## NCU00634, Ribosomal protein L14, Neurospora crassa

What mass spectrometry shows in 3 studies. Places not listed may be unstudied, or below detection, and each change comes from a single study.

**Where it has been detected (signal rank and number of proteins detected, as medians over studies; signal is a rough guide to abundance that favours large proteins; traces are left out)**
  cultured cells  rank 70 of 3200 (2 studies, 31 to 110)
  mycelium  rank 210 of 3600 (1 study)
  conidia  rank 260 of 3600 (1 study)